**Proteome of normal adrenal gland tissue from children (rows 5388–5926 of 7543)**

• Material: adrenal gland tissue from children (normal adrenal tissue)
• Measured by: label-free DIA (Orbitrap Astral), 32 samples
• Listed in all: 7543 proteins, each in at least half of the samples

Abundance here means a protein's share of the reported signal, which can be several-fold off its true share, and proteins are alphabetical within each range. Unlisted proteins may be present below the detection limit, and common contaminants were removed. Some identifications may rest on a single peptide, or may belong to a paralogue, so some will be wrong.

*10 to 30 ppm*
• Phospholipid-transporting ATPase ABCA1 (ABCA1)
• Acyl-coenzyme A thioesterase 1 (ACOT1)
• Prostatic acid phosphatase (ACP3)
• Alpha-actinin-2 (ACTN2)
• Aftiphilin (AFTPH)
• Arf-GAP with GTPase, ANK repeat and PH domain-containing protein 1 (AGAP1)
• Arf-GAP with GTPase, ANK repeat and PH domain-containing protein 3 (AGAP3)
• Allograft inflammatory factor 1-like (AIF1L)
• Adenylate kinase isoenzyme 6 (AK6)
• A-kinase anchor protein 8 (AKAP8)
• A-kinase anchor protein 8-like (AKAP8L)
• Aldo-keto reductase family 7 member A3 (AKR7A3)
• Fructose-bisphosphate aldolase B (ALDOB)
• ALK and LTK ligand 2 (ALKAL2)
• Ankyrin repeat and MYND domain-containing protein 2 (ANKMY2)
• Ankyrin repeat domain-containing protein 13D (ANKRD13D)
• Anthrax toxin receptor 1 (ANTXR1)
• Anthrax toxin receptor 2 (ANTXR2)
• AP-4 complex subunit mu-1 (AP4M1)
• AP-5 complex subunit beta-1 (AP5B1)
• Apoptotic protease-activating factor 1 (APAF1)
• DNA dC->dU-editing enzyme APOBEC-3G (APOBEC3G)
• Arf-GAP with Rho-GAP domain, ANK repeat and PH domain-containing protein 3 (ARAP3)
• Rho GTPase-activating protein 42 (ARHGAP42)
• Rho GTPase-activating protein 5 (ARHGAP5)
• Rho guanine nucleotide exchange factor 28 (ARHGEF28)
• AT-rich interactive domain-containing protein 2 (ARID2)
• Protein ARK2N (ARK2N)
• Ankyrin repeat and SOCS box protein 6 (ASB6)
• Histone chaperone ASF1A (ASF1A)
• Aspartoacylase (ASPA)
• Cysteine protease ATG4B (ATG4B)
• Atlastin-2 (ATL2)
• Phospholipid-transporting ATPase IG (ATP11C)
• Plasma membrane calcium-transporting ATPase 3 (ATP2B3)
• ATP synthase peripheral stalk subunit F6, mitochondrial (ATP5PF)
• Ataxin-1-like (ATXN1L)
• Cell death regulator Aven (AVEN)
• BBSome complex member BBS7 (BBS7)
• Protein PTHB1 (BBS9)
• Cholinesterase (BCHE)
• Bridge-like lipid transfer protein family member 2 (BLTP2)
• BCL2/adenovirus E1B 19 kDa protein-interacting protein 3 (BNIP3)
• Biorientation of chromosomes in cell division protein 1-like 1 (BOD1L1)
• Bcl-2-related ovarian killer protein (BOK)
• BolA-like protein 2 (BOLA2)
• Golgi-resident adenosine 3',5'-bisphosphate 3'-phosphatase (BPNT2)
• Nucleosome-remodeling factor subunit BPTF (BPTF)
• BRCA1-associated protein (BRAP)
• Bromodomain-containing protein 9 (BRD9)
• BRI3-binding protein (BRI3BP)
• Protein bassoon (BSN)
• Complement C1r subcomponent-like protein (C1RL)
• UPF0415 protein C7orf25 (C7orf25)
• UPF0488 protein C8orf33 (C8orf33)
• Calcium/calmodulin-dependent protein kinase type 1D (CAMK1D)
• Calmodulin-regulated spectrin-associated protein 1 (CAMSAP1)
• Calmodulin-regulated spectrin-associated protein 3 (CAMSAP3)
• Calpain-5 (CAPN5)
• Caspase-7 (CASP7)
• Chromobox protein homolog 8 (CBX8)
• Coiled-coil domain-containing protein 12 (CCDC12)
• Coiled-coil domain-containing protein 85C (CCDC85C)
• CD151 antigen (CD151)
• Codanin-1 (CDAN1)
• Translation initiation factor eIF2 assembly protein (CDC123)
• Anaphase-promoting complex subunit CDC26 (CDC26)
• Serine/threonine-protein kinase MRCK gamma (CDC42BPG)
• Cyclin-dependent kinase 20 (CDK20)
• Cyclin-dependent kinase inhibitor 2A (CDKN2A)
• Phosphatidate cytidylyltransferase 2 (CDS2)
• CCAAT/enhancer-binding protein zeta (CEBPZ)
• Cell surface hyaluronidase CEMIP2 (CEMIP2)
• Major centromere autoantigen B (CENPB)
• CFAP298-TCP10L readthrough (CFAP298-TCP10L)
• Rab proteins geranylgeranyltransferase component A 1 (CHM)
• Charged multivesicular body protein 1a (CHMP1A)
• Inhibitor of nuclear factor kappa-B kinase subunit alpha (CHUK)
• Protein Churchill (CHURC1)
• Citron Rho-interacting kinase (CIT)
• Chloride channel protein 2 (CLCN2)
• Claudin-12 (CLDN12)
• Protein CLEC16A (CLEC16A)
• Ceroid-lipofuscinosis neuronal protein 6 (CLN6)
• COX assembly mitochondrial protein 2 homolog (CMC2)
• Collagen alpha-1(XI) chain (COL11A1)
• Collagen alpha-1(XXVIII) chain (COL28A1)
• Collectin-12 (COLEC12)
• COP9 signalosome complex subunit 7b (COPS7B)
• Cytochrome c oxidase assembly protein COX14 (COX14)
• Dihydropyrimidinase-related protein 1 (CRMP1)
• Cryptochrome-2 (CRY2)
• Cystathionine gamma-lyase (CTH)
• Beta-catenin-interacting protein 1 (CTNNBIP1)
• Spliceosome-associated protein CWC27 homolog (CWC27)
• CYHR1
• Cytochrome P450 3A7 (CYP3A7)
• Disheveled-associated activator of morphogenesis 1 (DAAM1)
• DDB1- and CUL4-associated factor 6 (DCAF6)
• Deoxycytidine kinase (DCK)
• Epithelial discoidin domain-containing receptor 1 (DDR1)
• Probable ATP-dependent RNA helicase DDX20 (DDX20)
• Probable ATP-dependent RNA helicase DDX28 (DDX28)
• ATP-dependent DNA helicase DDX31 (DDX31)
• Probable ATP-dependent RNA helicase DDX41 (DDX41)
• DENN domain-containing protein 2D (DENND2D)
• DENN domain-containing protein 4B (DENND4B)
• Endoribonuclease Dicer (DICER1)
• Dimethylglycine dehydrogenase, mitochondrial (DMGDH)
• Dynein axonemal assembly factor 5 (DNAAF5)
• Dynein axonemal heavy chain 6 (DNAH6)
• DnaJ homolog subfamily A member 4 (DNAJA4)
• DnaJ homolog subfamily B member 6 (DNAJB6)
• Dynamin-binding protein (DNMBP)
• Deoxynucleotidyltransferase terminal-interacting protein 2 (DNTTIP2)
• Dolichol kinase (DOLK)
• Diphthine methyl ester synthase (DPH5)
• E3 ubiquitin-protein ligase DTX3L (DTX3L)
• Dual specificity tyrosine-phosphorylation-regulated kinase 1B (DYRK1B)
• Endothelial differentiation-related factor 1 (EDF1)
• Eukaryotic elongation factor 2 kinase (EEF2K)
• Probable RNA-binding protein EIF1AD (EIF1AD)
• Neutrophil elastase (ELANE)
• Endoplasmic reticulum membrane protein complex subunit 7 (EMC7)
• Alpha-endosulfine (ENSA)
• Band 4.1-like protein 4B (EPB41L4B)
• Band 4.1-like protein 5 (EPB41L5)
• Ectopic P granules protein 5 homolog (EPG5)
• Epiplakin (EPPK1)
• General transcription and DNA repair factor IIH helicase/translocase subunit XPB (ERCC3)
• Transcription factor ETV6 (ETV6)
• Protein EVI2B (EVI2B)
• Exosome complex component RRP41 (EXOSC4)
• Exosome complex component RRP45 (EXOSC9)
• Exostosin-2 (EXT2)
• Protein phosphatase EYA3 (EYA3)
• Coagulation factor VII (F7)
• Protein FAM107B (FAM107B)
• Fatty acyl-CoA reductase 1 (FAR1)
• Protocadherin Fat 3 (FAT3)
• F-box only protein 38 (FBXO38)
• F-box/SPRY domain-containing protein 1 (FBXO45)
• F-BAR and double SH3 domains protein 2 (FCHSD2)
• Flap endonuclease 1 (FEN1)
• Ferry endosomal RAB5 effector complex subunit 3 (FERRY3)
• FYVE, RhoGEF and PH domain-containing protein 4 (FGD4)
• FYVE, RhoGEF and PH domain-containing protein 5 (FGD5)
• Formin-binding protein 4 (FNBP4)
• Fibronectin type-III domain-containing protein 3A (FNDC3A)
• Fos-related antigen 2 (FOSL2)
• GAS2-like protein 1 (GAS2L1)
• Intron Large complex component GCFC2 (GCFC2)
• Gem-associated protein 6 (GEMIN6)
• Glucose-induced degradation protein 8 homolog (GID8)
• GRB10-interacting GYF protein 1 (GIGYF1)
• GTPase IMAP family member 5 (GIMAP5)
• GDP-mannose 4,6 dehydratase (GMDS)
• Golgi SNAP receptor complex member 2 (GOSR2)
• Glypican-4 (GPC4)
• GPN-loop GTPase 1 (GPN1)
• Probable G-protein coupled receptor 173 (GPR173)
• Protein Aster-A (GRAMD1A)
• GRAM domain-containing protein 4 (GRAMD4)
• Growth factor receptor-bound protein 10 (GRB10)
• GSK3B-interacting protein (GSKIP)
• tRNA-queuosine alpha-mannosyltransferase (GTDC1)
• Transcription initiation factor IIA subunit 2 (GTF2A2)
• General transcription factor IIH subunit 4 (GTF2H4)
• 5-taurinomethyluridine-[tRNA] synthase subunit GTPB3, mitochondrial (GTPBP3)
• Histone H1.1 (H1-1)
• Histone H2A type 1-B/E (H2AC4/H2AC25/H2AC6)
• Intracellular hyaluronan-binding protein 4 (HABP4)
• Tyrosine-protein kinase HCK (HCK)
• HEAT repeat-containing protein 5A (HEATR5A)
• Probable helicase with zinc finger domain (HELZ)
• 3'-5' exoribonuclease HELZ2 (HELZ2)
• Hephaestin (HEPH)
• Probable E3 ubiquitin-protein ligase HERC1 (HERC1)
• Hereditary hemochromatosis protein (HFE)
• Hepatocyte growth factor activator serine protease (HGFAC)
• Protein HIRA (HIRA)
• HLA class II histocompatibility antigen, DP alpha 1 chain (HLA-DPA1)
• HLA class II histocompatibility antigen, DP beta 1 chain (HLA-DPB1)
• Protein Hook homolog 1 (HOOK1)
• Heat shock protein HSP 90-alpha A2 (HSP90AA2P)
• Heat shock protein beta-2 (HSPB2)
• Hyccin (HYCC1)
• Huntingtin-interacting protein K (HYPK)
• Intercellular adhesion molecule 2 (ICAM2)
• Intercellular adhesion molecule 3 (ICAM3)
• Interferon-induced protein with tetratricopeptide repeats 2 (IFIT2)
• Intraflagellar transport protein 122 homolog (IFT122)
• Immunoglobulin kappa variable 2D-29 (IGKV2D-29)
• Protein ILRUN (ILRUN)
• Integrator complex subunit 14 (INTS14)
• Integrator complex subunit 8 (INTS8)
• Integrator complex subunit 9 (INTS9)
• Inositol hexakisphosphate kinase 1 (IP6K1)
• Ras GTPase-activating-like protein IQGAP3 (IQGAP3)
• Interleukin-1 receptor-associated kinase 1 (IRAK1)
• Iron-responsive element-binding protein 2 (IREB2)
• E3 ubiquitin-protein ligase Itchy homolog (ITCH)
• T-cell immunomodulatory protein (ITFG1)
• Integrin beta-7 (ITGB7)
• Inosine triphosphate pyrophosphatase (ITPA)
• Junction-mediating and -regulatory protein (JMY)
• Histone acetyltransferase KAT8 (KAT8)
• BTB/POZ domain-containing protein KCTD5 (KCTD5)
• BTB/POZ domain-containing protein KCTD8 (KCTD8)
• Uncharacterized protein KIAA1671 (KIAA1671)
• Kinase D-interacting substrate of 220 kDa (KIDINS220)
• Kinesin-like protein KIF3B (KIF3B)
• Kinesin light chain 2 (KLC2)
• Kelch-like protein 22 (KLHL22)
• Histone-lysine N-methyltransferase 2A (KMT2A)
• Importin subunit alpha-1 (KPNA2)
• KICSTOR complex protein kaptin (KPTN)
• Dolichyl-diphosphooligosaccharide--protein glycosyltransferase subunit KCP2 (KRTCAP2)
• Kinase suppressor of Ras 1 (KSR1)
• Protein KTI12 homolog (KTI12)
• Kynureninase (KYNU)
• Lethal(3)malignant brain tumor-like protein 2 (L3MBTL2)
• Endoribonuclease LACTB2 (LACTB2)
• La-related protein 4 (LARP4)
• Low density lipoprotein receptor adapter protein 1 (LDLRAP1)
• Leukocyte receptor cluster member 1 (LENG1)
• Leukocyte receptor cluster member 9 (LENG9)
• RNA polymerase-associated protein LEO1 (LEO1)
• LIM domain-containing protein 1 (LIMD1)
• Lipase maturation factor 2 (LMF2)
• Lon protease homolog 2, peroxisomal (LONP2)
• Apolipoprotein(a) (LPA)
• Lysophosphatidylcholine acyltransferase 1 (LPCAT1)
• Leucine-rich repeat-containing protein 38 (LRRC38)
• Volume-regulated anion channel subunit LRRC8E (LRRC8E)
• Leucine-rich repeat serine/threonine-protein kinase 1 (LRRK1)
• U6 snRNA-associated Sm-like protein LSm7 (LSM7)
• Lymphocyte-specific protein 1 (LSP1)
• Lymphocyte antigen 75 (LY75)
• Leucine zipper putative tumor suppressor 2 (LZTS2)
• Macoilin (MACO1)
• Protein MAK16 homolog (MAK16)
• MAM domain-containing protein 2 (MAMDC2)
• Mitogen-activated protein kinase kinase kinase 2 (MAP3K2)
• Mitogen-activated protein kinase kinase kinase 20 (MAP3K20)
• Mitogen-activated protein kinase kinase kinase 3 (MAP3K3)
• Mitogen-activated protein kinase kinase kinase 7 (MAP3K7)
• Mitogen-activated protein kinase kinase kinase kinase 4 (MAP4K4)
• Mitogen-activated protein kinase kinase kinase kinase 5 (MAP4K5)
• E3 ubiquitin-protein ligase MARCHF5 (MARCHF5)
• Muscleblind-like protein 1 (MBNL1)
• Germinal-center associated nuclear protein (MCM3AP)
• DNA replication licensing factor MCM4 (MCM4)
• MTOR-associated protein MEAK7 (MEAK7)
• Mediator of RNA polymerase II transcription subunit 14 (MED14)
• Mediator of RNA polymerase II transcription subunit 8 (MED8)
• Methionine aminopeptidase 1 (METAP1)
• RNA N(6)-adenosine-methyltransferase METTL16 (METTL16)
• MICAL-like protein 1 (MICALL1)
• MICOS complex subunit MIC13 (MICOS13)
• Calcium uptake protein 2, mitochondrial (MICU2)
• Migration and invasion enhancer 1 (MIEN1)
• Mesoderm induction early response protein 1 (MIER1)
• MIF4G domain-containing protein (MIF4GD)
• Carbohydrate-responsive element-binding protein (MLXIPL)
• Neutrophil collagenase (MMP8)
• Motile sperm domain-containing protein 2 (MOSPD2)
• MAGUK p55 subfamily member 7 (MPP7)
• Ras-related protein M-Ras (MRAS)
• MRG/MORF4L-binding protein (MRGBP)
• Large ribosomal subunit protein uL3m (MRPL3)
• Large ribosomal subunit protein mL52 (MRPL52)
• Myocardin-related transcription factor B (MRTFB)
• Myb/SANT-like DNA-binding domain-containing protein 2 (MSANTD2)
• Methylsterol monooxygenase 1 (MSMO1)
• Phosphatidylinositol-3-phosphate phosphatase MTMR1 (MTMR1)
• Matrix-remodeling-associated protein 5 (MXRA5)
• Myosin-7 (MYH7)
• Myosin light chain 6B (MYL6B)
• NEDD4-binding protein 1 (N4BP1)
• Neurobeachin-like protein 1 (NBEAL1)
• Neutrophil cytosol factor 1 (NCF1)
• Nck-associated protein 5 (NCKAP5)
• Nuclear receptor coactivator 1 (NCOA1)
• Neuronal calcium sensor 1 (NCS1)
• Nucleoporin NDC1 (NDC1)
• Necdin (NDN)
• Complex I intermediate-associated protein 30, mitochondrial (NDUFAF1)
• NADH dehydrogenase [ubiquinone] 1 alpha subcomplex assembly factor 4 (NDUFAF4)
• Nebulin (NEB)
• Protein NEDD1 (NEDD1)
• Neurofilament light polypeptide (NEFL)
• Endonuclease 8-like 2 (NEIL2)
• Sialidase-3 (NEU3)
• NK-tumor recognition protein (NKTR)
• Nitric oxide-associated protein 1 (NOA1)
• Nucleolar complex protein 4 homolog (NOC4L)
• Nucleolar protein 12 (NOL12)
• Nucleolar protein 8 (NOL8)
• Nucleolar protein 16 (NOP16)
• Nitric oxide synthase, inducible (NOS2)
• N-acetylneuraminate lyase (NPL)
• GATOR1 complex protein NPRL3 (NPRL3)
• Non-structural maintenance of chromosomes element 1 homolog (NSMCE1)
• 5-cytosine rRNA methyltransferase NSUN4 (NSUN4)
• 28S rRNA (cytosine-C(5))-methyltransferase (NSUN5)
• 7-methylguanosine phosphate-specific 5'-nucleotidase (NT5C3B)
• Nuclear valosin-containing protein-like (NVL)
• Origin recognition complex subunit 2 (ORC2)
• Origin recognition complex subunit 4 (ORC4)
• ORM1-like protein 3 (ORMDL3)
• Oxysterol-binding protein-related protein 11 (OSBPL11)
• Oxysterol-binding protein-related protein 2 (OSBPL2)
• Protein OSCP1 (OSCP1)
• Esterase OVCA2 (OVCA2)
• Transmembrane prolyl 4-hydroxylase (P4HTM)
• p21-activated protein kinase-interacting protein 1 (PAK1IP1)
• Peptidyl-glycine alpha-amidating monooxygenase (PAM)
• Partitioning defective 3 homolog B (PARD3B)
• Protein mono-ADP-ribosyltransferase PARP12 (PARP12)
• Poly [ADP-ribose] polymerase 2 (PARP2)
• Gamma-parvin (PARVG)
• PCI domain-containing protein 2 (PCID2)
• Protein-L-isoaspartate O-methyltransferase domain-containing protein 1 (PCMTD1)
• Platelet-derived growth factor receptor alpha (PDGFRA)
• p53 and DNA damage-regulated protein 1 (PDRG1)
• All trans-polyprenyl-diphosphate synthase PDSS2 (PDSS2)
• PDZ domain-containing protein 11 (PDZD11)
• Phosphorylated adapter RNA export protein (PHAX)
• PHD finger protein 1 (PHF1)
• PHD finger protein 14 (PHF14)
• PHD finger protein 3 (PHF3)
• Phytanoyl-CoA hydroxylase-interacting protein-like (PHYHIPL)
• GPI alpha-1,4-mannosyltransferase I, catalytic subunit (PIGM)
• GPI ethanolamine phosphate transferase 1 (PIGN)
• Phosphatidylinositol 4,5-bisphosphate 3-kinase catalytic subunit delta isoform (PIK3CD)
• Phosphoinositide-3-kinase-interacting protein 1 (PIK3IP1)
• Phosphatidylinositol 4-phosphate 5-kinase type-1 alpha (PIP5K1A)
• Cytoplasmic phosphatidylinositol transfer protein 1 (PITPNC1)
• Polycystin-2 (PKD2)
• Phospholipase B-like 1 (PLBD1)
• Polyamine-modulated factor 1 (PMF1)
• DNA polymerase delta subunit 2 (POLD2)
• Nuclear envelope pore membrane protein POM 121 (POM121)
• Protein O-linked-mannose beta-1,2-N-acetylglucosaminyltransferase 1 (POMGNT1)
• Protein O-mannosyl-transferase 1 (POMT1)
• Apoptosis-stimulating of p53 protein 1 (PPP1R13B)
• Neurabin-1 (PPP1R9A)
• Inactive tyrosine-protein kinase PRAG1 (PRAG1)
• 5'-AMP-activated protein kinase catalytic subunit alpha-2 (PRKAA2)
• 5'-AMP-activated protein kinase subunit beta-1 (PRKAB1)
• 5'-AMP-activated protein kinase subunit gamma-2 (PRKAG2)
• cAMP-dependent protein kinase type I-beta regulatory subunit (PRKAR1B)
• Protein kinase C iota type (PRKCI)
• Protein arginine N-methyltransferase 6 (PRMT6)
• Proline-rich protein 14 (PRR14)
• Protein PRRC2B (PRRC2B)
• Proteasome assembly chaperone 2 (PSMG2)
• Protein prenyltransferase alpha subunit repeat-containing protein 1 (PTAR1)
• Pentatricopeptide repeat-containing protein 1, mitochondrial (PTCD1)
• Protein-tyrosine kinase 2-beta (PTK2B)
• Tyrosine-protein phosphatase non-receptor type 7 (PTPN7)
• Receptor-type tyrosine-protein phosphatase beta (PTPRB)
• Receptor-type tyrosine-protein phosphatase mu (PTPRM)
• Pumilio homolog 2 (PUM2)
• Periodic tryptophan protein 1 homolog (PWP1)
• R3H and coiled-coil domain-containing protein 1 (R3HCC1)
• R3H domain-containing protein 2 (R3HDM2)
• Rab11 family-interacting protein 1 (RAB11FIP1)
• Ras-related protein Rab-7L1 (RAB29)
• Ras-related protein Rab-3A (RAB3A)
• Rab-like protein 2A (RABL2A/RABL2B)
• Ras-related C3 botulinum toxin substrate 2 (RAC2)
• Ras-specific guanine nucleotide-releasing factor RalGPS2 (RALGPS2)
• Ras-related protein Rap-2c (RAP2C)
• Rap guanine nucleotide exchange factor 2 (RAPGEF2)
• Ras GTPase-activating protein 3 (RASA3)
• Ras association domain-containing protein 2 (RASSF2)
• E3 ubiquitin-protein ligase RBBP6 (RBBP6)
• Ribokinase (RBKS)
• Probable RNA-binding protein 19 (RBM19)
• RNA-binding protein 28 (RBM28)
• RNA-binding protein 34 (RBM34)
• Retinol-binding protein 5 (RBP5)
• RCC1 and BTB domain-containing protein 2 (RCBTB2)
• RCC1 domain-containing protein 1 (RCCD1)
• REST corepressor 3 (RCOR3)
• Proto-oncogene c-Rel (REL)
• Replication factor C subunit 3 (RFC3)
• Ral guanine nucleotide dissociation stimulator-like 2 (RGL2)
• Rhomboid domain-containing protein 2 (RHBDD2)
• Ras and Rab interactor 3 (RIN3)
• Ribosomal oxygenase 1 (RIOX1)
• Receptor-interacting serine/threonine-protein kinase 2 (RIPK2)
• Rho family-interacting cell polarization regulator 1 (RIPOR1)
• E3 ubiquitin-protein transferase RMND5A (RMND5A)
• Ribonuclease K6 (RNASE6)
• Ribonuclease H2 subunit C (RNASEH2C)
• E3 ubiquitin-protein ligase RNF25 (RNF25)
• Roundabout homolog 1 (ROBO1)
• RNA polymerase II-associated protein 1 (RPAP1)
• Ribonuclease P protein subunit p25-like protein (RPP25L)
• Ribosomal protein S6 kinase delta-1 (RPS6KC1)
• Ribosomal RNA processing protein 1 homolog B (RRP1B)
• Lysine-specific demethylase 9 (RSBN1)
• Reticulon-1 (RTN1)
• Protein S100-A6 (S100A6)
• Protein salvador homolog 1 (SAV1)
• Splicing factor, arginine/serine-rich 19 (SCAF1)
• Protein SCAI (SCAI)
• Sec1 family domain-containing protein 2 (SCFD2)
• Sex comb on midleg-like protein 2 (SCML2)
• Syndecan-3 (SDC3)
• Stromal cell-derived factor 2 (SDF2)
• Succinate dehydrogenase [ubiquinone] cytochrome b small subunit, mitochondrial (SDHD)
• Semaphorin-4C (SEMA4C)
• Protein Z-dependent protease inhibitor (SERPINA10)
• Glia-derived nexin (SERPINE2)
• Splicing factor, suppressor of white-apricot homolog (SFSWAP)
• Protein Shroom2 (SHROOM2)
• Serine/threonine-protein kinase SIK2 (SIK2)
• Serine/threonine-protein kinase SIK3 (SIK3)
• SUMO-interacting motif-containing protein 1 (SIMC1)
• Signal-induced proliferation-associated 1-like protein 1 (SIPA1L1)
• Solute carrier family 12 member 7 (SLC12A7)
• MFS-type transporter SLC18B1 (SLC18B1)
• Neutral amino acid transporter A (SLC1A4)
• Mitochondrial coenzyme A transporter SLC25A42 (SLC25A42)
• Sodium-independent sulfate anion transporter (SLC26A11)
• Proton-coupled zinc antiporter SLC30A5 (SLC30A5)
• Zinc transporter ZIP1 (SLC39A1)
• Solute carrier family 67 member A1 (SLC67A1)
• Sodium/calcium exchanger 1 (SLC8A1)
• Sodium/calcium exchanger 2 (SLC8A2)
• Pre-mRNA-splicing factor SLU7 (SLU7)
• Ribosome biogenesis protein SLX9 homolog (SLX9)
• Mothers against decapentaplegic homolog 4 (SMAD4)
• Structural maintenance of chromosomes protein 4 (SMC4)
• Structural maintenance of chromosomes protein 5 (SMC5)
• Telomerase-binding protein EST1A (SMG6)
• Nonsense-mediated mRNA decay factor SMG7 (SMG7)
• Small integral membrane protein 1 (SMIM1)
• Sushi, nidogen and EGF-like domain-containing protein 1 (SNED1)
• Sorting nexin-13 (SNX13)
• Sorting nexin-15 (SNX15)
• Sorting nexin-21 (SNX21)
• Sorting nexin-29 (SNX29)
• Spermatogenesis-associated protein 13 (SPATA13)
• Sphingosine kinase 2 (SPHK2)
• Protein spire homolog 1 (SPIRE1)
• S1 RNA-binding domain-containing protein 1 (SRBD1)
• CMP-N-acetylneuraminate-beta-1,4-galactoside alpha-2,3-sialyltransferase (ST3GAL3)
• Small VCP/p97-interacting protein (SVIP)
• Rho GTPase-activating protein SYDE1 (SYDE1)
• Pre-mRNA-splicing factor SYF2 (SYF2)
• Syncoilin (SYNC)
• Synaptojanin-2 (SYNJ2)
• Synaptotagmin-like protein 2 (SYTL2)
• Transcription initiation factor TFIID subunit 2 (TAF2)
• Transcription initiation factor TFIID subunit 6 (TAF6)
• TBC1 domain family member 10B (TBC1D10B)
• TBC1 domain family member 8 (TBC1D8)
• T-complex protein 11-like protein 1 (TCP11L1)
• Testis development-related protein (TDRP)
• Teneurin-3 (TENM3)
• Telomeric repeat-binding factor 2 (TERF2)
• Tissue factor pathway inhibitor (TFPI)
• Transforming growth factor beta receptor type 3 (TGFBR3)
• tRNA (guanine(6)-N(2))-methyltransferase THUMP3 (THUMPD3)
• Fructose-2,6-bisphosphatase TIGAR (TIGAR)
• Transducin-like enhancer protein 1 (TLE1)
• Toll-like receptor 2 (TLR2)
• Translation machinery-associated protein 16 (TMA16)
• Transmembrane protein 41B (TMEM41B)
• DGAT1/2-independent enzyme synthesizing storage lipids (TMEM68)
• Tropomodulin-2 (TMOD2)
• Thymosin beta-4 (TMSB4X)
• TRAF2 and NCK-interacting protein kinase (TNIK)
• DNA topoisomerase 3-beta-1 (TOP3B)
• Torsin-2A (TOR2A)
• TNF receptor-associated factor 2 (TRAF2)
• TRAF-type zinc finger domain-containing protein 1 (TRAFD1)
• TPR and ankyrin repeat-containing protein 1 (TRANK1)
• E3 ubiquitin-protein ligase TRIM33 (TRIM33)
• E3 ubiquitin-protein ligase TRIM38 (TRIM38)
• E3 ubiquitin-protein ligase TRIM4 (TRIM4)
• Tripartite motif-containing protein 5 (TRIM5)
• Activating signal cointegrator 1 (TRIP4)
• tRNA (guanine(27)-N(2))-dimethyltransferase (TRMT1L)
• Transient receptor potential cation channel subfamily M member 4 (TRPM4)
• tRNA 2'-phosphotransferase 1 (TRPT1)
• Hamartin (TSC1)
• Tetraspanin-15 (TSPAN15)
• Testis-specific Y-encoded-like protein 1 (TSPYL1)
• Tetratricopeptide repeat protein 21B (TTC21B)
• Tetratricopeptide repeat protein 27 (TTC27)
• Tetratricopeptide repeat protein 4 (TTC4)
• Transcription termination factor 2 (TTF2)
• Tubulin beta-2B chain (TUBB2B)
• Thioredoxin domain-containing protein 9 (TXNDC9)
• TYRO protein tyrosine kinase-binding protein (TYROBP)
• Ubiquitin-conjugating enzyme E2 J1 (UBE2J1)
• Ubiquitin-protein ligase E3B (UBE3B)
• Ubiquilin-4 (UBQLN4)
• Ubiquitin-fold modifier-conjugating enzyme 1 (UFC1)
• Ubiquitin carboxyl-terminal hydrolase 34 (USP34)
• U3 small nucleolar RNA-associated protein 14 homolog A (UTP14A)
• U3 small nucleolar RNA-associated protein 4 homolog (UTP4)
• Valine--tRNA ligase, mitochondrial (VARS2)
• Very low-density lipoprotein receptor (VLDLR)
• Vacuolar ATPase assembly protein VMA22 (VMA22)
• Vacuolar protein sorting-associated protein 28 homolog (VPS28)
• Vacuolar protein sorting-associated protein 41 homolog (VPS41)
• Wings apart-like protein homolog (WAPL)
• WD repeat and FYVE domain-containing protein 2 (WDFY2)
• WD repeat-containing protein 46 (WDR46)
• GATOR2 complex protein WDR59 (WDR59)
• WD repeat-containing protein 75 (WDR75)
• Protein Wiz (WIZ)
• DNA repair protein complementing XP-A cells (XPA)
• Exportin-6 (XPO6)
• Splicing factor YJU2 (YJU2)
• Protein yippee-like 5 (YPEL5)
• Protein archease (ZBTB8OS)
• Zinc finger protein 148 (ZNF148)
• Zinc finger protein 280D (ZNF280D)
• Zinc finger protein 318 (ZNF318)
• Zinc finger protein 687 (ZNF687)
• Zinc finger SWIM domain-containing protein 8 (ZSWIM8)

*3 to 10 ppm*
• Actin-binding LIM protein 2 (ABLIM2)
• Muellerian-inhibiting factor (AMH)
• AP-4 complex subunit sigma-1 (AP4S1)
• Mast cell carboxypeptidase A (CPA3)
• Deoxyribonuclease gamma (DNASE1L3)
• Protein MTSS 1 (MTSS1)
• Myosin-2 (MYH2)
• Protein phosphatase PTC7 homolog (PPTC7)
• SEC14-like protein 1 (SEC14L1)
• Secreted phosphoprotein 24 (SPP2)